# RAP2C – Ras-related protein Rap-2c, Homo sapiens (entries 1 to 265 of 531)

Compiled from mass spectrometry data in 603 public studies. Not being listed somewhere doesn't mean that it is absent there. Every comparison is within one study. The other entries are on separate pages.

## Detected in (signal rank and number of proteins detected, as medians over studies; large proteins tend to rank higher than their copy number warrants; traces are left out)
hepatocyte-like cells	no. 500 of 3300 (1 study)
hepatic progenitor cells	no. 610 of 3400 (1 study)
mural thrombus	no. 460 of 1700 (1 study)
macrophages	no. 780 of 3900 (1 study)
germinal vesicle oocytes	no. 1100 of 6000 (1 study)
2-cell embryo	no. 1100 of 6100 (1 study)
blastocyst	no. 1100 of 5800 (1 study)
kidney organoids	no. 960 of 4200 (1 study)
neuroblastoma cells	no. 500 of 800 (1 study)
NT2-D1 cells	no. 1200 of 4800 (1 study)
breast	no. 1600 of 7300 (1 study)
vertebra bone marrow	no. 1300 of 5400 (1 study)
RCC4 cells	no. 1500 of 6300 (1 study)
microglia	no. 1600 of 7200 (1 study)
neutrophils	no. 1100 of 3200 (3 studies, 820 to 1800)
293T cells	no. 1100 of 3200 (1 study)
glioblastoma primary cells	no. 1100 of 3200 (1 study)
BE(2)-C cells	no. 1800 of 7400 (1 study)
MCF7-TR cells	no. 1200 of 3100 (1 study)
sputum	no. 1100 of 2600 (1 study)
left atrium	no. 1600 of 5300 (1 study)
iPSC-derived dopaminergic neurons	no. 2000 of 8800 (1 study)
SK-BR-3 cells	no. 1300 of 3200 (1 study)
skin organoid epidermis	no. 1900 of 7100 (1 study)
differentiated SH-SY5Y cells	no. 810 of 1300 (1 study)
H460 cells	no. 1800 of 6500 (1 study)
iPSC-derived microglia	no. 1800 of 6500 (3 studies, 1200 to 3700)
skin	no. 1600 of 4800 (3 studies, 1400 to 2200)
monocyte-derived macrophages	no. 1700 of 5700 (7 studies, 640 to 2500)
teratoma	no. 1300 of 3400 (1 study)
H441 cells	no. 2000 of 7700 (2 studies, 1800 to 2200)
THP-1 macrophages	no. 1700 of 5500 (5 studies, 820 to 2700)
bone marrow	no. 1000 of 1900 (1 study)
diffuse intrinsic pontine glioma cells	no. 1400 of 3300 (1 study)
HCC1937 cells	no. 1500 of 4100 (1 study)
liver metastasis	no. 2000 of 7000 (1 study)
pancreatic stellate cells	no. 1600 of 4200 (1 study)
MDA-MB-415 cells	no. 1500 of 4000 (1 study)
HFE145 cells	no. 1200 of 2400 (1 study)
intermediate monocytes	no. 1600 of 4100 (1 study)
epidermis	no. 1300 of 2600 (1 study)
lentoid bodies	no. 2400 of 8700 (1 study)
blood neutrophils	no. 1600 of 3900 (8 studies, middle half 1300 to 1800)
anterior lens capsule	no. 1900 of 5500 (1 study)
N/TERT-1 keratinocytes	no. 2200 of 6900 (1 study)
low-density neutrophils	no. 1500 of 3200 (1 study)
143B cells	no. 1800 of 4500 (1 study)
infrarenal aorta	no. 1300 of 2300 (1 study)
coronary artery smooth muscle cells	no. 1600 of 3600 (2 studies, 1400 to 1800)
AML cells	no. 2000 of 5400 (2 studies, 1700 to 2300)
glioblastoma stem cells	no. 1300 of 2500 (1 study)
iPSC-derived midbrain dopaminergic neurons	no. 2200 of 6800 (2 studies, 1200 to 3200)
hepatocyte spheroids	no. 1600 of 3400 (2 studies, 1400 to 1800)
iPSC-derived neurons	no. 2200 of 6600 (3 studies, 840 to 3900)
liver	no. 1900 of 4900 (13 studies, middle half 1800 to 2400)
MCF-7 cells	no. 2000 of 5000 (27 studies, middle half 1400 to 2500)
H1299 cells	no. 2400 of 7500 (2 studies, 1700 to 3100)
tonsil	no. 2000 of 5000 (1 study)
AsPC-1 cells	no. 2300 of 6700 (1 study)
substantia nigra	no. 1600 of 3400 (2 studies, 360 to 2900)
Jurkat cells	no. 2300 of 6500 (7 studies, 1500 to 5200)
IMR-90 cells	no. 2400 of 7500 (1 study)
breast tumor	no. 1900 of 4600 (3 studies, 1600 to 2900)
ileum	no. 1700 of 3500 (1 study)
cerebral organoids	no. 2400 of 6800 (3 studies, 1900 to 2600)
skin-derived mast cells	no. 1800 of 4100 (1 study)
amniotic fluid cells	no. 1500 of 2700 (1 study)
white matter	no. 1800 of 4000 (2 studies, 490 to 3200)
mature monocyte-derived dendritic cells	no. 1800 of 3800 (1 study)
organotypic epidermis	no. 2400 of 6700 (1 study)
synovial fibroblasts	no. 2300 of 6000 (1 study)
iPSC-derived endothelial cells	no. 2400 of 6700 (1 study)
temporal cortex	no. 2000 of 4800 (2 studies, 1800 to 2300)
Huh7 xenograft tumor (Homo sapiens with Mus musculus)	no. 2000 of 4400 (1 study)
LM3 cells	no. 2100 of 5300 (1 study)
mature monocyte-derived dendritic cells (Homo sapiens with human herpesvirus 1)	no. 1800 of 3800 (1 study)
RC-K8 cells	no. 2600 of 7800 (1 study)
vertebra	no. 2200 of 5700 (1 study)
kidney	no. 1700 of 3200 (1 study)
primary hepatocytes	no. 2200 of 5400 (2 studies, 1400 to 2900)
skeletal muscle fibers	no. 1500 of 2500 (2 studies, 890 to 2100)
BT-20 cells	no. 2300 of 6000 (2 studies, 1300 to 3300)
pelvis bone marrow	no. 2200 of 5500 (1 study)
cortical plate	no. 1500 of 2600 (1 study)
iPSC-derived cardiomyocytes	no. 2400 of 6100 (4 studies, 1700 to 4200)
naive T cells	no. 2200 of 5400 (1 study)
induced regulatory T cells	no. 1800 of 3500 (1 study)
pancreatic duct-like organoids	no. 1900 of 3900 (1 study)
dermal fibroblasts	no. 2300 of 5800 (6 studies, 1000 to 5100)
right atrium	no. 2200 of 5200 (2 studies, 1300 to 3100)
monocyte-derived mature dendritic cells (Homo sapiens with Human alphaherpesvirus 1)	no. 1900 of 3900 (1 study)
OPM-2 cells	no. 2800 of 8100 (1 study)
Huh7 cells	no. 2700 of 7400 (7 studies, 1700 to 5400)
SK-N-BE(2) cells	no. 2500 of 6600 (2 studies, 1400 to 3600)
hematopoietic stem cells	no. 1800 of 3500 (1 study)
embryonic stem cells	no. 2800 of 8100 (4 studies, 1500 to 5600)
brainstem	no. 2000 of 4000 (1 study)
hepatocytes	no. 2200 of 5100 (3 studies, 1700 to 2800)
THP-1 macrophages (Homo sapiens with Vaccinia virus)	no. 2700 of 7200 (1 study)
monocyte-derived mature dendritic cells (Homo sapiens with Human alphaherpesvirus 2)	no. 2000 of 3900 (1 study)
platelets	no. 1800 of 3100 (1 study)
HEK293 cells	no. 2600 of 7000 (26 studies, middle half 2200 to 4200)
iPSC-derived macrophages	no. 2100 of 4500 (4 studies, 430 to 4700)
HK-2 cells	no. 2200 of 4600 (2 studies, 1800 to 2600)
keratinocytes	no. 2200 of 4600 (2 studies, 2000 to 2400)
visceral adipose tissue	no. 1500 of 2300 (1 study)
mature monocyte-derived dendritic cells (Homo sapiens with human herpesvirus 2)	no. 2000 of 3800 (1 study)
pelvis	no. 2400 of 5400 (1 study)
UM-UC-3 cells	no. 2300 of 5200 (1 study)
SeAx cells	no. 1900 of 3500 (1 study)
MFM223 and MDA-MB-231 cells	no. 2700 of 6900 (1 study)
NB4 cells	no. 2000 of 3800 (1 study)
NCI-H929 cells	no. 3000 of 8500 (1 study)
endothelial colony forming cells	no. 3000 of 8300 (1 study)
U-87 MG cells	no. 2900 of 7900 (2 studies, 2700 to 3100)
CuFi-5 cells	no. 2000 of 3700 (1 study)
monocyte-derived mature dendritic cells	no. 2100 of 3900 (1 study)
Panc 10.05 cells	no. 2500 of 5500 (1 study)
skeletal muscle	no. 2000 of 3400 (2 studies, 1100 to 2800)
patient-derived tumoroids	no. 2700 of 6600 (1 study)
Huh1 cells	no. 2600 of 5900 (2 studies, 2400 to 2800)
Ewing sarcoma xenograft tumors (Homo sapiens with Mus musculus)	no. 2500 of 5600 (1 study)
kidney tubular epithelial cells	no. 3300 of 9200 (1 study)
CD4+ T cells	no. 3000 of 7700 (2 studies, 1400 to 4700)
EBC-1 cells	no. 2900 of 7100 (1 study)
MV4-11 cells	no. 2900 of 7000 (4 studies, 960 to 5000)
Panc-1 cells	no. 2900 of 7200 (4 studies, 1500 to 4400)
dermal lymphatic endothelial cells	no. 2400 of 4600 (1 study)
CD8+ T cell clones	no. 1900 of 2800 (1 study)
umbilical vein endothelial cells	no. 2700 of 5900 (2 studies, 1900 to 3500)
C3A cells	no. 2100 of 3400 (1 study)
THP-1 cells	no. 2700 of 5900 (5 studies, 1400 to 2800)
left ventricle	no. 2500 of 5000 (3 studies, 1700 to 4900)
BeWo b30 cells	no. 2200 of 4000 (1 study)
HepG2 cells	no. 3000 of 7400 (14 studies, middle half 2500 to 3300)
tumor-associated macrophages	no. 2400 of 4700 (2 studies, 1600 to 3200)
ACH-3P cells	no. 1800 of 2600 (1 study)
ventricular zone	no. 1800 of 2600 (1 study)
activated CD4+ T cells	no. 2100 of 3400 (1 study)
colon submucosa/wall	no. 1900 of 3000 (1 study)
MelJuSo cells	no. 2900 of 6700 (1 study)
blood	no. 2100 of 3400 (1 study)
U251 cells	no. 2600 of 5400 (1 study)
T-REx-293 cells	no. 3000 of 7100 (2 studies, 2900 to 3100)
SW620 cells	no. 3000 of 7200 (2 studies, 2600 to 3500)
RKO cells	no. 2300 of 4200 (5 studies, 1100 to 3400)
Ramos cells	no. 2300 of 4200 (3 studies, 410 to 2600)
aortic smooth muscle cells	no. 2600 of 5300 (1 study)
gastric cancer cell lines	no. 3100 of 7500 (1 study)
NCI-H1568 cells	no. 3000 of 7200 (1 study)
neural progenitor cells	no. 3100 of 7500 (2 studies, 2200 to 4100)
femoral artery	no. 2200 of 3600 (1 study)
stratum corneum	no. 2200 of 3500 (1 study)
skin fibroblasts	no. 2400 of 4500 (5 studies, 1200 to 4000)
OCI-AML3 cells	no. 2600 of 5100 (2 studies, 1200 to 4000)
cardiac microtissue	no. 2100 of 3300 (1 study)
subcutaneous adipose tissue	no. 2300 of 3900 (2 studies, 1400 to 3200)
bone marrow mesenchymal stromal cells	no. 2600 of 4800 (2 studies)
A375 cells	no. 2900 of 5900 (8 studies, middle half 2300 to 3900)
HEK293T cells	no. 2900 of 6200 (27 studies, middle half 2300 to 3600)
skeletal muscle myotubes	no. 2100 of 3300 (1 study)
A375R cells	no. 2800 of 5600 (1 study)
LM2 cells	no. 3200 of 7400 (1 study)
cytotrophoblast progenitor cells	no. 2000 of 2900 (1 study)
KBM-7 cells	no. 3300 of 7500 (1 study)
granulosa cells	no. 2200 of 3400 (1 study)
A549 cells (Homo sapiens with Influenza A virus)	no. 2800 of 5600 (3 studies, 2100 to 4600)
A549-ACE2 cells (Homo sapiens with Severe acute respiratory syndrome coronavirus 2)	no. 2800 of 5200 (1 study)
A549-ACE2 cells	no. 2800 of 5100 (1 study)
SK-N-BE(2)-C cells	no. 2700 of 4700 (1 study)
skull	no. 2800 of 5100 (1 study)
cerebral cortex	no. 3000 of 6100 (2 studies, 2700 to 3300)
jejunal enterocytes	no. 3000 of 6200 (1 study)
MCF10A cells	no. 3200 of 6800 (4 studies, 1700 to 5100)
imBMEP-A cells	no. 2300 of 3500 (1 study)
SaOS-2 cells	no. 3300 of 7000 (1 study)
HUVEC	no. 3000 of 6000 (5 studies, 1200 to 5000)
induced pluripotent stem cells	no. 3400 of 7800 (7 studies, 1200 to 6400)
HMC3 cells	no. 3500 of 8100 (2 studies, 3300 to 3700)
AC16 cells	no. 3200 of 6500 (2 studies, 2200 to 4100)
LP-1 cells	no. 3500 of 8100 (1 study)
prefrontal cortex	no. 3600 of 8500 (1 study)
iPSC-derived astrocytes	no. 3300 of 6800 (4 studies, 1100 to 3900)
THP-1 cells (Homo sapiens with Semliki Forest virus)	no. 2800 of 4900 (1 study)
stem cell-derived cardiomyocyte aggregates	no. 2500 of 4000 (1 study)
T47D cells	no. 3100 of 5900 (3 studies, 1300 to 3900)
HFF-1 cells	no. 3400 of 7200 (2 studies)
HMy2.C1R cells	no. 3500 of 7700 (1 study)
Expi293F cells	no. 2300 of 3400 (1 study)
A-498 cells	no. 3500 of 7400 (1 study)
foreskin fibroblasts	no. 3400 of 7200 (1 study)
K562 cells	no. 3400 of 7100 (13 studies, middle half 2600 to 3900)
blood outgrowth endothelial cells	no. 3700 of 8300 (1 study)
melanoma cells	no. 3500 of 7400 (1 study)
AML blasts	no. 3100 of 5800 (2 studies, 2900 to 3300)
HCT116 cells	no. 3200 of 6000 (16 studies, middle half 2600 to 4600)
iPSC-derived cortical neurons	no. 3000 of 5500 (2 studies, 2900 to 3200)
skull bone marrow	no. 2700 of 4300 (1 study)
valve interstitial cells	no. 3600 of 7600 (1 study)
SUM159PT cells	no. 3000 of 5400 (2 studies, 2400 to 3700)
fibroblasts (Homo sapiens with Murine respirovirus)	no. 3500 of 7300 (1 study)
Flp-In 293 cells	no. 3600 of 7700 (1 study)
KYSE-270 cells	no. 3800 of 8300 (1 study)
bone marrow stromal stem cells	no. 2500 of 3700 (1 study)
OV231 cells	no. 3600 of 7200 (1 study)
SW480 cells	no. 3900 of 8500 (3 studies, 3900 to 4100)
kidney tubulointerstitium	no. 3500 of 6800 (1 study)
ERα-CALUX cells	no. 2900 of 4700 (1 study)
A549 cells	no. 3700 of 7400 (14 studies, middle half 2600 to 4100)
NALM-6 cells	no. 3900 of 8100 (1 study)
HUVEC-CS cells	no. 3300 of 5900 (1 study)
HaCaT cells	no. 4100 of 9000 (2 studies, 3800 to 4300)
A549-hACE2 cells	no. 3600 of 6700 (1 study)
SH-SY5Y cells	no. 3800 of 7500 (9 studies, middle half 2700 to 4400)
PC-3 cells	no. 3700 of 7200 (4 studies, 3000 to 4700)
HFFF-TERT fibroblasts (Homo sapiens with Vaccinia virus)	no. 3300 of 5800 (1 study)
GAMG cells	no. 3700 of 7000 (2 studies, 2900 to 4400)
T cells	no. 2900 of 4400 (3 studies, 1600 to 3000)
SU.86.86 cells	no. 3900 of 7900 (1 study)
A549-hACE2 cells (Homo sapiens with Severe acute respiratory syndrome coronavirus 2)	no. 3600 of 6700 (1 study)
MOLM-13 cells	no. 3900 of 7600 (2 studies, 3800 to 3900)
RD cells	no. 3900 of 7700 (2 studies, 3300 to 4400)
JJN-3 cells	no. 4100 of 8400 (1 study)
HepAD38 cells	no. 2900 of 4400 (1 study)
iPSC-derived cardiac cells	no. 3700 of 6800 (1 study)
U2OS cells	no. 4200 of 8700 (3 studies, 4000 to 5400)
Merkel cell carcinoma xenograft tumor (Homo sapiens with Mus musculus)	no. 4600 of 11000 (1 study)
endothelial cells	no. 2900 of 4300 (1 study)
A549 cells (Homo sapiens with Simian adenovirus Y25 with Severe acute respiratory syndrome coronavirus 2)	no. 3600 of 6400 (1 study)
PL-21 cells	no. 3400 of 5700 (1 study)
HT-29 cells	no. 4000 of 8000 (4 studies, 2100 to 6200)
liver spheroids	no. 3500 of 5900 (1 study)
MDA-MB-468 cells	no. 3700 of 6700 (3 studies, 2100 to 4100)
SKM-1 cells	no. 3500 of 6000 (1 study)
colorectal cancer organoids	no. 3600 of 6400 (1 study)
cardiac endothelial cells	no. 4200 of 8400 (1 study)
A1847 cells	no. 3000 of 4400 (1 study)
bile duct	no. 3100 of 4600 (1 study)
LS174T cells	no. 3500 of 6000 (1 study)
SK-OV-3 cells	no. 3200 of 4800 (1 study)
ME-1 cells	no. 3500 of 5800 (1 study)
MIA PaCa-2 cells	no. 3700 of 6500 (4 studies, 1200 to 4600)
induced hepatocytes	no. 3500 of 5900 (1 study)
jejunal mucosa	no. 3700 of 6400 (1 study)
cardiac organoids	no. 3700 of 6600 (1 study)
LNCaP AI cells	no. 3800 of 6700 (1 study)
iPSC-derived myoblasts	no. 3500 of 5700 (1 study)
fibroblasts	no. 4000 of 7500 (2 studies, 3500 to 4600)
MDA-MB-231 cells	no. 3700 of 6400 (7 studies, 1000 to 4900)
A2780 cells	no. 4100 of 7600 (2 studies, 3900 to 4200)
HL-60 cells	no. 3500 of 5700 (1 study)
OCI-Ly1 cells	no. 4200 of 7900 (1 study)
HAP1 cells	no. 4000 of 7100 (8 studies, middle half 3700 to 4600)
HCT-15 cells	no. 3700 of 5900 (2 studies, 3400 to 4000)
aortic endothelial cells	no. 4500 of 8600 (1 study)
peripheral blood leukemia cells	no. 3600 of 5600 (3 studies, 2500 to 3700)
KM12 cells	no. 4000 of 6700 (1 study)
MM6 cells	no. 3700 of 5900 (1 study)
head and neck squamous cell carcinoma tumor	no. 4700 of 9200 (1 study)
pancreas	no. 3900 of 6400 (1 study)
liver endothelial cells	no. 4500 of 8400 (1 study)
induced neurons	no. 4300 of 7600 (3 studies, 1300 to 4900)
kidney endothelial cells	no. 4500 of 8500 (1 study)
U937 cells	no. 3600 of 5400 (2 studies, 3300 to 3900)
DLD-1 cells	no. 4700 of 8900 (3 studies, 3800 to 5600)